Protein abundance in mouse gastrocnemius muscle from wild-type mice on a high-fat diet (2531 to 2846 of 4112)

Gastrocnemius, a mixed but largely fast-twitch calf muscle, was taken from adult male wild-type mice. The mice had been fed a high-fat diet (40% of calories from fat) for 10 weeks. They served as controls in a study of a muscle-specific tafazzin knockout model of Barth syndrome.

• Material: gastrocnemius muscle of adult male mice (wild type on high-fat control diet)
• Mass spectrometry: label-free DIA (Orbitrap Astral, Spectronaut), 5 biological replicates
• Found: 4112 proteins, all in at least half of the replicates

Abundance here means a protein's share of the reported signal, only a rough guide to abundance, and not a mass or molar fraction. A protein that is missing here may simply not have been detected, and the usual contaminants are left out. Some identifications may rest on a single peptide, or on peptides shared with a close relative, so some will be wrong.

• Mief2 Mitochondrial dynamics protein MID49 [Q5NCS9]; 4.6 ppm
• Ppm1g Protein phosphatase 1G [Q61074]; 4.6 ppm
• Tubb2b Tubulin beta-2B chain [Q9CWF2]; 4.6 ppm
• Tpd52l1 Tumor protein D53 [O54818]; 4.6 ppm
• Nup93 Nuclear pore complex protein Nup93 [Q8BJ71]; 4.6 ppm
• Fmo2 Dimethylaniline monooxygenase [N-oxide-forming] 2 [Q8K2I3]; 4.6 ppm
• Ppip5k1 Inositol hexakisphosphate and diphosphoinositol-pentakisphosphate kinase 1 [A2ARP1]; 4.6 ppm
• Cnn1 Calponin-1 [Q08091]; 4.6 ppm
• Otud4 OTU domain-containing protein 4 [B2RRE7]; 4.6 ppm
• CEFIP Cardiac-enriched FHL2-interacting protein [D3Z1D3]; 4.6 ppm
• Eif2b3 Translation initiation factor eIF2B subunit gamma [B1AUN2]; 4.6 ppm
• Hspa12a Heat shock 70 kDa protein 12A [Q8K0U4]; 4.6 ppm
• Pcm1 Pericentriolar material 1 protein [Q9R0L6]; 4.6 ppm
• Atxn10 Ataxin-10 [P28658]; 4.6 ppm
• Tnc Tenascin [Q80YX1]; 4.6 ppm
• Cab39l Calcium-binding protein 39-like [Q9DB16]; 4.6 ppm
• Abracl Costars family protein ABRACL [Q4KML4]; 4.6 ppm
• Mrpl38 Large ribosomal subunit protein mL38 [Q8K2M0]; 4.5 ppm
• Ube4a Ubiquitin conjugation factor E4 A [E9Q735]; 4.5 ppm
• Pla2g7 Platelet-activating factor acetylhydrolase [Q60963]; 4.5 ppm
• Ivns1abp Influenza virus NS1A-binding protein homolog [Q920Q8]; 4.5 ppm
• Sae1 SUMO-activating enzyme subunit 1 [Q9R1T2]; 4.5 ppm
• Fkbp8 Peptidyl-prolyl cis-trans isomerase FKBP8 [O35465]; 4.5 ppm
• Ate1 Arginyl-tRNA--protein transferase 1 [Q9Z2A5]; 4.5 ppm
• Spcs2 Signal peptidase complex subunit 2 [Q9CYN2]; 4.5 ppm
• Pxmp2 Peroxisomal membrane protein 2 [P42925]; 4.5 ppm
• Plcl2 Inactive phospholipase C-like protein 2 [Q8K394]; 4.5 ppm
• Nudt9 ADP-ribose pyrophosphatase, mitochondrial [Q8BVU5]; 4.5 ppm
• Ubfd1 Ubiquitin domain-containing protein UBFD1 [Q78JW9]; 4.5 ppm
• Ppm1f Protein phosphatase 1F [Q8CGA0]; 4.5 ppm
• Dhodh Dihydroorotate dehydrogenase (quinone), mitochondrial [O35435]; 4.5 ppm
• D3Ertd751e UPF0462 protein C4orf33 homolog [Q8BGN2]; 4.5 ppm
• Acly ATP-citrate synthase [Q91V92]; 4.5 ppm
• Syngr1 Synaptogyrin-1 [O55100]; 4.5 ppm
• Hif1an Hypoxia-inducible factor 1-alpha inhibitor [Q8BLR9]; 4.5 ppm
• Uqcc6 Ubiquinol-cytochrome c reductase complex assembly factor 6 [Q8BTC1]; 4.5 ppm
• Akap12 A-kinase anchor protein 12 [Q9WTQ5]; 4.5 ppm
• Uba2 SUMO-activating enzyme subunit 2 [Q9Z1F9]; 4.5 ppm
• Rab8a Ras-related protein Rab-8A [P55258]; 4.5 ppm
• Fscn1 Fascin [Q61553]; 4.5 ppm
• Lamtor5 Ragulator complex protein LAMTOR5 [Q9D1L9]; 4.4 ppm
• Ppil2 RING-type E3 ubiquitin-protein ligase PPIL2 [Q9D787]; 4.4 ppm
• Mcat Malonyl-CoA-acyl carrier protein transacylase, mitochondrial [Q8R3F5]; 4.4 ppm
• Mrpl13 Large ribosomal subunit protein uL13m [Q9D1P0]; 4.4 ppm
• Saysd1 SAYSvFN domain-containing protein 1 [Q8K190]; 4.4 ppm
• Enpep Glutamyl aminopeptidase [P16406]; 4.4 ppm
• Impa2 Inositol monophosphatase 2 [Q91UZ5]; 4.4 ppm
• Usp10 Ubiquitin carboxyl-terminal hydrolase 10 [P52479]; 4.4 ppm
• Hccs Holocytochrome c-type synthase [P53702]; 4.4 ppm
• Carm1 Histone-arginine methyltransferase CARM1 [Q9WVG6]; 4.4 ppm
• Rrm2b Ribonucleoside-diphosphate reductase subunit M2 B [Q6PEE3]; 4.4 ppm
• Snrpa1 U2 small nuclear ribonucleoprotein A' [P57784]; 4.4 ppm
• Mad2l1bp MAD2L1-binding protein [Q9DCX1]; 4.4 ppm
• Pomgnt2 Protein O-linked-mannose beta-1,4-N-acetylglucosaminyltransferase 2 [Q8BW41]; 4.4 ppm
• Itsn1 Intersectin-1 [Q9Z0R4]; 4.4 ppm
• Mogs Mannosyl-oligosaccharide glucosidase [Q80UM7]; 4.4 ppm
• Fkbp5 Peptidyl-prolyl cis-trans isomerase FKBP5 [Q64378]; 4.4 ppm
• Ppat Amidophosphoribosyltransferase [Q8CIH9]; 4.4 ppm
• Acot7 Cytosolic acyl coenzyme A thioester hydrolase [Q91V12]; 4.4 ppm
• Trappc5 Trafficking protein particle complex subunit 5 [Q9CQA1]; 4.4 ppm
• Pdcd10 Programmed cell death protein 10 [Q8VE70]; 4.4 ppm
• Rpl37a Large ribosomal subunit protein eL43 [P61514]; 4.4 ppm
• Mknk1 MAP kinase-interacting serine/threonine-protein kinase 1 [O08605]; 4.4 ppm
• Plgrkt Plasminogen receptor (KT) [Q9D3P8]; 4.4 ppm
• Rpa3 Replication protein A 14 kDa subunit [Q9CQ71]; 4.3 ppm
• Dtd1 D-aminoacyl-tRNA deacylase 1 [Q9DD18]; 4.3 ppm
• Snx5 Sorting nexin-5 [Q9D8U8]; 4.3 ppm
• Dcaf11 DDB1- and CUL4-associated factor 11 [Q91VU6]; 4.3 ppm
• Hgs Hepatocyte growth factor-regulated tyrosine kinase substrate [Q99LI8]; 4.3 ppm
• Ccdc91 Coiled-coil domain-containing protein 91 [Q9D8L5]; 4.3 ppm
• Dnajb6 DnaJ homolog subfamily B member 6 [O54946]; 4.3 ppm
• Echdc3 Enoyl-CoA hydratase domain-containing protein 3, mitochondrial [Q9D7J9]; 4.3 ppm
• Osbpl6 Oxysterol-binding protein-related protein 6 [Q8BXR9]; 4.3 ppm
• Ermp1 Endoplasmic reticulum metallopeptidase 1 [Q3UVK0]; 4.3 ppm
• Echdc1 Ethylmalonyl-CoA decarboxylase [Q9D9V3]; 4.3 ppm
• Npl N-acetylneuraminate lyase [Q9DCJ9]; 4.3 ppm
• Hnrnph3 Heterogeneous nuclear ribonucleoprotein H3 [D3YWT1]; 4.3 ppm
• Timm23 Mitochondrial import inner membrane translocase subunit Tim23 [Q9WTQ8]; 4.3 ppm
• Ngly1 Peptide-N(4)-(N-acetyl-beta-glucosaminyl)asparagine amidase [Q9JI78]; 4.3 ppm
• Chmp1a Charged multivesicular body protein 1a [Q921W0]; 4.3 ppm
• Gba1 Lysosomal acid glucosylceramidase [P17439]; 4.3 ppm
• Naa20 N-alpha-acetyltransferase 20 [P61600]; 4.3 ppm
• Klc1 Kinesin light chain 1 [O88447]; 4.3 ppm
• Cds2 Phosphatidate cytidylyltransferase 2 [Q99L43]; 4.3 ppm
• Copz1 Coatomer subunit zeta-1 [P61924]; 4.3 ppm
• Clpx ATP-dependent clpX-like chaperone, mitochondrial [Q9JHS4]; 4.3 ppm
• Hsdl1 Inactive hydroxysteroid dehydrogenase-like protein 1 [Q8BTX9]; 4.3 ppm
• Map4k5 Mitogen-activated protein kinase kinase kinase kinase 5 [Q8BPM2]; 4.3 ppm
• Pdf Peptide deformylase, mitochondrial [S4R2K0]; 4.3 ppm
• Borcs5 BLOC-1-related complex subunit 5 [Q9D920]; 4.3 ppm
• Ddx3y ATP-dependent RNA helicase DDX3Y [Q62095]; 4.3 ppm
• Agt Angiotensinogen [P11859]; 4.2 ppm
• Cox7a2l Cytochrome c oxidase subunit 7A2-like, mitochondrial [Q61387]; 4.2 ppm
• Tex264 Testis-expressed protein 264 homolog [E9Q137]; 4.2 ppm
• Tial1 Nucleolysin TIAR [P70318]; 4.2 ppm
• Pex39 Peroxisomal biogenesis factor 39 [Q9D727]; 4.2 ppm
• Xpo7 Exportin-7 [Q9EPK7]; 4.2 ppm
• Csnk1a1 Casein kinase I isoform alpha [Q8BK63]; 4.2 ppm
• Gcn1 Stalled ribosome sensor GCN1 [E9PVA8]; 4.2 ppm
• Tbcel Tubulin-specific chaperone cofactor E-like protein [Q8C5W3]; 4.2 ppm
• Comp Cartilage oligomeric matrix protein [Q9R0G6]; 4.2 ppm
• Prpf8 Pre-mRNA-processing-splicing factor 8 [Q99PV0]; 4.2 ppm
• Tmem70 Transmembrane protein 70, mitochondrial [Q921N7]; 4.2 ppm
• Guk1 Guanylate kinase [Q64520]; 4.2 ppm
• Pakap PALM2-AKAP2 fusion protein [O54931]; 4.2 ppm
• Mkrn2 E3 ubiquitin-protein ligase makorin-2 [Q9ERV1]; 4.2 ppm
• Lims1 LIM and senescent cell antigen-like-containing domain protein 1 [Q99JW4]; 4.2 ppm
• Aip AH receptor-interacting protein [O08915]; 4.2 ppm
• Fdx2 Ferredoxin-2, mitochondrial [Q9CPW2]; 4.2 ppm
• Lars2 Probable leucine--tRNA ligase, mitochondrial [Q8VDC0]; 4.2 ppm
• Alg5 Dolichyl-phosphate beta-glucosyltransferase [Q9DB25]; 4.2 ppm
• Trio Triple functional domain protein [Q0KL02]; 4.2 ppm
• Yap1 Transcriptional coactivator YAP1 [P46938]; 4.2 ppm
• Gclc Glutamate--cysteine ligase catalytic subunit [P97494]; 4.2 ppm
• Ppp2r5c Serine/threonine-protein phosphatase 2A 56 kDa regulatory subunit gamma isoform [Q60996]; 4.2 ppm
• Nudt13 NAD(P)H pyrophosphatase NUDT13, mitochondrial [Q8JZU0]; 4.2 ppm
• Nagk N-acetyl-D-glucosamine kinase [Q9QZ08]; 4.2 ppm
• Pyurf Protein preY, mitochondrial [Q9D1C3]; 4.2 ppm
• Mrpl23 Large ribosomal subunit protein uL23m [O35972]; 4.2 ppm
• Nup62 Nuclear pore glycoprotein p62 [Q63850]; 4.2 ppm
• Crbn Protein cereblon [Q8C7D2]; 4.2 ppm
• Dctn4 Dynactin subunit 4 [Q8CBY8]; 4.1 ppm
• Mrpl1 Large ribosomal subunit protein uL1m [Q99N96]; 4.1 ppm
• Psme3 Proteasome activator complex subunit 3 [P61290]; 4.1 ppm
• Mrps15 Small ribosomal subunit protein uS15m [Q9DC71]; 4.1 ppm
• Btf3 Transcription factor BTF3 [Q64152]; 4.1 ppm
• Brcc3 Lys-63-specific deubiquitinase BRCC36 [P46737]; 4.1 ppm
• Cd38 ADP-ribosyl cyclase/cyclic ADP-ribose hydrolase 1 [P56528]; 4.1 ppm
• Ptbp3 Polypyrimidine tract-binding protein 3 [Q8BHD7]; 4.1 ppm
• Sec31a Protein transport protein Sec31A [Q3UPL0]; 4.1 ppm
• Psmg2 Proteasome assembly chaperone 2 [Q9EST4]; 4.1 ppm
• Rwdd1 RWD domain-containing protein 1 [Q9CQK7]; 4.1 ppm
• Atxn2 Ataxin-2 [O70305]; 4.1 ppm
• Sh3glb2 Endophilin-B2 [Q8R3V5]; 4.1 ppm
• Lamtor3 Ragulator complex protein LAMTOR3 [O88653]; 4.1 ppm
• Gcat 2-amino-3-ketobutyrate coenzyme A ligase, mitochondrial [O88986]; 4.1 ppm
• Egln1 Egl nine homolog 1 [Q91YE3]; 4.1 ppm
• Sec61a2 Protein transport protein Sec61 subunit alpha isoform 2 [Q9JLR1]; 4.1 ppm
• Rangrf Ran guanine nucleotide release factor [Q9JIB0]; 4.1 ppm
• Tsr2 Pre-rRNA-processing protein TSR2 homolog [Q8C8T8]; 4.1 ppm
• Aldh1l1 Cytosolic 10-formyltetrahydrofolate dehydrogenase [Q8R0Y6]; 4.1 ppm
• Srpk3 SRSF protein kinase 3 [Q9Z0G2]; 4.1 ppm
• Tmem69 Transmembrane protein 69 [Q3KQJ0]; 4.1 ppm
• Q9CRC3 UPF0235 protein C15orf40 homolog; 4.1 ppm
• Cuedc2 CUE domain-containing protein 2 [Q9CXX9]; 4.1 ppm
• Sdf2 Stromal cell-derived factor 2 [Q9DCT5]; 4.1 ppm
• Rras2 Ras-related protein R-Ras2 [P62071]; 4.1 ppm
• Gna13 Guanine nucleotide-binding protein subunit alpha-13 [P27601]; 4.1 ppm
• Mrps35 Small ribosomal subunit protein mS35 [Q8BJZ4]; 4.1 ppm
• Ckap4 Cytoskeleton-associated protein 4 [Q8BMK4]; 4.1 ppm
• Usp7 Ubiquitin carboxyl-terminal hydrolase 7 [Q6A4J8]; 4 ppm
• Col14a1 Collagen alpha-1(XIV) chain [Q80X19]; 4 ppm
• Itga1 Integrin alpha-1 [Q3V3R4]; 4 ppm
• Nop58 Nucleolar protein 58 [Q6DFW4]; 4 ppm
• Usp19 Ubiquitin carboxyl-terminal hydrolase 19 [Q3UJD6]; 4 ppm
• Mrpl49 Large ribosomal subunit protein mL49 [Q9CQ40]; 4 ppm
• Get4 Golgi to ER traffic protein 4 homolog [Q9D1H7]; 4 ppm
• Prpsap1 Phosphoribosyl pyrophosphate synthase-associated protein 1 [Q9D0M1]; 4 ppm
• Sult1a1 Sulfotransferase 1A1 [P52840]; 4 ppm
• Isyna1 Inositol-3-phosphate synthase 1 [Q9JHU9]; 4 ppm
• Phgdh D-3-phosphoglycerate dehydrogenase [Q61753]; 4 ppm
• Ifitm3 Interferon-induced transmembrane protein 3 [Q9CQW9]; 4 ppm
• H2-K1 H-2 class I histocompatibility antigen, K-B alpha chain [P01901]; 4 ppm
• Ube2h Ubiquitin-conjugating enzyme E2 H [P62257]; 4 ppm
• Nup133 Nuclear pore complex protein Nup133 [Q8R0G9]; 4 ppm
• Minpp1 Multiple inositol polyphosphate phosphatase 1 [Q9Z2L6]; 4 ppm
• Rnf170 E3 ubiquitin-protein ligase RNF170 [Q8CBG9]; 3.9 ppm
• Serpind1 Heparin cofactor 2 [P49182]; 3.9 ppm
• Tmed7 Transmembrane p24 trafficking protein 7 [D3YZZ5]; 3.9 ppm
• Gatc Glutamyl-tRNA(Gln) amidotransferase subunit C, mitochondrial [Q8CBY0]; 3.9 ppm
• Niban1 Protein Niban 1 [Q3UW53]; 3.9 ppm
• Ssr3 Translocon-associated protein subunit gamma [Q9DCF9]; 3.9 ppm
• Galm Galactose mutarotase [Q8K157]; 3.9 ppm
• Lsm14a Protein LSM14 homolog A [Q8K2F8]; 3.9 ppm
• Setd3 Actin-histidine N-methyltransferase [Q91WC0]; 3.9 ppm
• Fmc1 Protein FMC1 homolog [Q9CR13]; 3.9 ppm
• Ubxn4 UBX domain-containing protein 4 [Q8VCH8]; 3.9 ppm
• Plcb3 1-phosphatidylinositol 4,5-bisphosphate phosphodiesterase beta-3 [P51432]; 3.9 ppm
• Hexb Beta-hexosaminidase subunit beta [P20060]; 3.9 ppm
• Snrnp200 U5 small nuclear ribonucleoprotein 200 kDa helicase [Q6P4T2]; 3.9 ppm
• Smap1 Stromal membrane-associated protein 1 [Q91VZ6]; 3.9 ppm
• Sec63 Translocation protein SEC63 homolog [Q8VHE0]; 3.9 ppm
• Aldh1l2 Mitochondrial 10-formyltetrahydrofolate dehydrogenase [Q8K009]; 3.9 ppm
• Lztfl1 Leucine zipper transcription factor-like protein 1 [Q9JHQ5]; 3.9 ppm
• Mrpl40 Large ribosomal subunit protein mL40 [Q9Z2Q5]; 3.9 ppm
• Cacna1b Voltage-dependent N-type calcium channel subunit alpha-1B [O55017]; 3.9 ppm
• Triap1 TP53-regulated inhibitor of apoptosis 1 [Q9D8Z2]; 3.9 ppm
• Nrdc Nardilysin [Q8BHG1]; 3.9 ppm
• Col2a1 Collagen alpha-1(II) chain [P28481]; 3.9 ppm
• Mrpl19 Large ribosomal subunit protein bL19m [Q9D338]; 3.9 ppm
• Carhsp1 Calcium-regulated heat stable protein 1 [Q9CR86]; 3.9 ppm
• Vps37c Vacuolar protein sorting-associated protein 37C [Q8R105]; 3.9 ppm
• Kras GTPase KRas [P32883]; 3.9 ppm
• Uaca Uveal autoantigen with coiled-coil domains and ankyrin repeats [Q8CGB3]; 3.8 ppm
• Gdpd1 Lysophospholipase D GDPD1 [Q9CRY7]; 3.8 ppm
• Orai1 Calcium release-activated calcium channel protein 1 [Q8BWG9]; 3.8 ppm
• Mrpl57 Large ribosomal subunit protein mL63 [Q9CQF8]; 3.8 ppm
• Lpl Lipoprotein lipase [P11152]; 3.8 ppm
• Cfi Complement factor I [Q61129]; 3.8 ppm
• Ppp2r2d Serine/threonine-protein phosphatase 2A 55 kDa regulatory subunit B delta isoform [Q925E7]; 3.8 ppm
• Mrps6 Small ribosomal subunit protein bS6m [P58064]; 3.8 ppm
• Slc2a1 Solute carrier family 2, facilitated glucose transporter member 1 [P17809]; 3.8 ppm
• Atp6v1h V-type proton ATPase subunit H [Q8BVE3]; 3.8 ppm
• Tra2b Transformer-2 protein homolog beta [P62996]; 3.8 ppm
• Hnrnpa0 Heterogeneous nuclear ribonucleoprotein A0 [Q9CX86]; 3.8 ppm
• Ergic3 Endoplasmic reticulum-Golgi intermediate compartment protein 3 [Q9CQE7]; 3.8 ppm
• C7 Complement component C7 [D3YXF5]; 3.8 ppm
• Hm13 Signal peptide peptidase [Q9D8V0]; 3.8 ppm
• Chmp2b Charged multivesicular body protein 2b [Q8BJF9]; 3.8 ppm
• Rnmt mRNA cap guanine-N(7) methyltransferase [Q9D0L8]; 3.8 ppm
• Ublcp1 Ubiquitin-like domain-containing CTD phosphatase 1 [Q8BGR9]; 3.8 ppm
• Amacr Alpha-methylacyl-CoA racemase [O09174]; 3.8 ppm
• Wipi2 WD repeat domain phosphoinositide-interacting protein 2 [Q80W47]; 3.8 ppm
• Fam234a Protein FAM234A [Q8C0Z1]; 3.8 ppm
• Ube2o (E3-independent) E2 ubiquitin-conjugating enzyme UBE2O [Q6ZPJ3]; 3.8 ppm
• Ksr1 Kinase suppressor of Ras 1 [Q61097]; 3.8 ppm
• Ctnnb1 Catenin beta-1 [Q02248]; 3.8 ppm
• Ptbp1 Polypyrimidine tract-binding protein 1 [P17225]; 3.7 ppm
• Sema3c Semaphorin-3C [Q62181]; 3.7 ppm
• Tmem41b Transmembrane protein 41B [Q8K1A5]; 3.7 ppm
• Chac2 Putative glutathione-specific gamma-glutamylcyclotransferase 2 [Q9CQG1]; 3.7 ppm
• Gpx7 Glutathione peroxidase 7 [Q99LJ6]; 3.7 ppm
• Fadd FAS-associated death domain protein [Q61160]; 3.7 ppm
• Fah Fumarylacetoacetase [P35505]; 3.7 ppm
• Sun1 SUN domain-containing protein 1 [Q9D666]; 3.7 ppm
• Gnpda1 Glucosamine-6-phosphate deaminase 1 [O88958]; 3.7 ppm
• Mrps33 Small ribosomal subunit protein mS33 [Q9D2R8]; 3.7 ppm
• Nudt8 Mitochondrial coenzyme A diphosphatase NUDT8 [Q9CR24]; 3.7 ppm
• Palmd Palmdelphin [Q9JHU2]; 3.7 ppm
• Abra Actin-binding Rho-activating protein [Q8BUZ1]; 3.7 ppm
• Uros Uroporphyrinogen-III synthase [P51163]; 3.7 ppm
• Kcmf1 E3 ubiquitin-protein ligase KCMF1 [Q80UY2]; 3.7 ppm
• Sap18 Histone deacetylase complex subunit SAP18 [O55128]; 3.7 ppm
• Gng10 Guanine nucleotide-binding protein G(I)/G(S)/G(O) subunit gamma-10 [Q9CXP8]; 3.7 ppm
• Plekhh1 Pleckstrin homology domain-containing family H member 1 [Q80TI1]; 3.7 ppm
• Trpm5 Transient receptor potential cation channel subfamily M member 5 [Q9JJH7]; 3.7 ppm
• Ark2n Protein ARK2N [Q8BH50]; 3.7 ppm
• Tmem33 Transmembrane protein 33 [Q9CR67]; 3.7 ppm
• Cnksr1 Connector enhancer of kinase suppressor of Ras 1 [A2A9K7]; 3.7 ppm
• Acat2 Acetyl-CoA acetyltransferase, cytosolic [Q8CAY6]; 3.7 ppm
• Tm9sf3 Transmembrane 9 superfamily member 3 [Q9ET30]; 3.7 ppm
• Ntmt1 N-terminal Xaa-Pro-Lys N-methyltransferase 1 [Q8R2U4]; 3.7 ppm
• Ndufaf6 NADH dehydrogenase (ubiquinone) complex I, assembly factor 6 [A2AIL4]; 3.7 ppm
• Mrps21 Small ribosomal subunit protein bS21m [P58059]; 3.7 ppm
• Lclat1 Lysocardiolipin acyltransferase 1 [Q3UN02]; 3.7 ppm
• Aga N(4)-(beta-N-acetylglucosaminyl)-L-asparaginase [Q64191]; 3.7 ppm
• Snca Alpha-synuclein [O55042]; 3.7 ppm
• Gmppb Mannose-1-phosphate guanylyltransferase catalytic subunit beta [Q8BTZ7]; 3.6 ppm
• Syne2 Nesprin-2 [Q6ZWQ0]; 3.6 ppm
• Cd99l2 CD99 antigen-like protein 2 [Q8BIF0]; 3.6 ppm
• Nudt7 Peroxisomal coenzyme A diphosphatase NUDT7 [Q99P30]; 3.6 ppm
• Clasp2 CLIP-associating protein 2 [Q8BRT1]; 3.6 ppm
• Nt5c3b 7-methylguanosine phosphate-specific 5'-nucleotidase [Q3UFY7]; 3.6 ppm
• Ggact Gamma-glutamylaminecyclotransferase [Q923B0]; 3.6 ppm
• Rapgef1 Rap guanine nucleotide exchange factor (GEF) 1 [A0A5F8MPI9]; 3.6 ppm
• Tsnax Translin-associated protein X [Q9QZE7]; 3.6 ppm
• Bag5 BAG family molecular chaperone regulator 5 [Q8CI32]; 3.6 ppm
• Cpe Carboxypeptidase E [Q00493]; 3.6 ppm
• Dctn6 Dynactin subunit 6 [Q9WUB4]; 3.6 ppm
• Mrps18a Large ribosomal subunit protein mL66 [Q99N85]; 3.6 ppm
• Babam1 BRISC and BRCA1-A complex member 1 [Q3UI43]; 3.6 ppm
• Slc30a9 Proton-coupled zinc antiporter SLC30A9, mitochondrial [Q5IRJ6]; 3.6 ppm
• Pcolce Procollagen C-endopeptidase enhancer 1 [Q61398]; 3.6 ppm
• Rabif Guanine nucleotide exchange factor MSS4 [Q91X96]; 3.6 ppm
• Trim16 Tripartite motif-containing protein 16 [Q99PP9]; 3.6 ppm
• Plbd2 Putative phospholipase B-like 2 [Q3TCN2]; 3.6 ppm
• Ube2z Ubiquitin-conjugating enzyme E2 Z [Q3UE37]; 3.6 ppm
• Upf1 Regulator of nonsense transcripts 1 [Q9EPU0]; 3.6 ppm
• Lnpep Leucyl-cystinyl aminopeptidase [Q8C129]; 3.6 ppm
• Vldlr Very low-density lipoprotein receptor [P98156]; 3.6 ppm
• Coasy Bifunctional coenzyme A synthase [Q9DBL7]; 3.6 ppm
• Selenop Selenoprotein P [P70274]; 3.6 ppm
• Pctp Phosphatidylcholine transfer protein [P53808]; 3.6 ppm
• Ca4 Carbonic anhydrase 4 [Q64444]; 3.5 ppm
• Ufl1 E3 UFM1-protein ligase 1 [Q8CCJ3]; 3.5 ppm
• Plxdc2 Plexin domain-containing protein 2 [Q9DC11]; 3.5 ppm
• Rps6kb1 Ribosomal protein S6 kinase beta-1 [Q8BSK8]; 3.5 ppm
• Mindy1 Ubiquitin carboxyl-terminal hydrolase MINDY-1 [Q76LS9]; 3.5 ppm
• Mrc1 Macrophage mannose receptor 1 [Q61830]; 3.5 ppm
• Slc29a1 Equilibrative nucleoside transporter 1 [Q9JIM1]; 3.5 ppm
• Nos1 Nitric oxide synthase 1 [Q9Z0J4]; 3.5 ppm
• Hdgfl3 Hepatoma-derived growth factor-related protein 3 [Q9JMG7]; 3.5 ppm
• Atpaf2 ATP synthase mitochondrial F1 complex assembly factor 2 [Q91YY4]; 3.5 ppm
• Oxld1 Oxidoreductase-like domain-containing protein 1 [Q9CR10]; 3.5 ppm
• Lrrc2 Leucine-rich repeat-containing protein 2 [Q8VDB8]; 3.5 ppm
• Tmbim6 Bax inhibitor 1 [Q9D2C7]; 3.5 ppm
• Iba57 Iron-sulfur cluster assembly factor IBA57, mitochondrial [Q8CAK1]; 3.5 ppm
• Ccdc51 Mitochondrial potassium channel [Q3URS9]; 3.5 ppm
• Stom Stomatin [P54116]; 3.5 ppm
• Atp8a1 Phospholipid-transporting ATPase IA [P70704]; 3.5 ppm
• Arpc5 Actin-related protein 2/3 complex subunit 5 [Q9CPW4]; 3.5 ppm
• Babam2 BRISC and BRCA1-A complex member 2 [Q8K3W0]; 3.5 ppm
• Itih2 Inter-alpha-trypsin inhibitor heavy chain H2 [Q61703]; 3.5 ppm
• Spag7 Sperm-associated antigen 7 [Q7TNE3]; 3.5 ppm
• Vps13d Vacuolar protein sorting 13D [B1ART1]; 3.5 ppm
• Hypk Huntingtin-interacting protein K [Q9CR41]; 3.5 ppm
• Fbxo22 F-box only protein 22 [Q78JE5]; 3.5 ppm
• Mtmr1 Phosphatidylinositol-3-phosphate phosphatase MTMR1 [Q9Z2C4]; 3.5 ppm
• Atg7 Ubiquitin-like modifier-activating enzyme ATG7 [Q9D906]; 3.5 ppm
• Sec62 Translocation protein SEC62 [Q8BU14]; 3.5 ppm
• Ubl4a Ubiquitin-like protein 4A [P21126]; 3.5 ppm
• Copz2 Coatomer subunit zeta-2 [Q9JHH9]; 3.5 ppm
• Igtp Immunity-related GTPase family M protein 3 [Q9DCE9]; 3.5 ppm
• Epn2 Epsin-2 [Q8CHU3]; 3.5 ppm
• Ppp2r5e Serine/threonine-protein phosphatase 2A 56 kDa regulatory subunit epsilon isoform [Q61151]; 3.5 ppm
• Plcd1 1-phosphatidylinositol 4,5-bisphosphate phosphodiesterase delta-1 [Q8R3B1]; 3.5 ppm
• Kctd12 BTB/POZ domain-containing protein KCTD12 [Q6WVG3]; 3.5 ppm
• Sdhaf2 Succinate dehydrogenase assembly factor 2, mitochondrial [Q8C6I2]; 3.4 ppm
• Cmas N-acylneuraminate cytidylyltransferase [Q99KK2]; 3.4 ppm
• Phospho2 Pyridoxal phosphate phosphatase PHOSPHO2 [Q9D9M5]; 3.4 ppm
• Urm1 Ubiquitin-related modifier 1 [Q9D2P4]; 3.4 ppm
• Strip1 Striatin-interacting protein 1 [Q8C079]; 3.4 ppm
• Clpb Mitochondrial disaggregase [Q60649]; 3.4 ppm
• Nup98 Nuclear pore complex protein Nup98-Nup96 [Q6PFD9]; 3.4 ppm
• Tmem205 Transmembrane protein 205 [Q91XE8]; 3.4 ppm
• Cr1l Complement component receptor 1-like protein [Q64735]; 3.4 ppm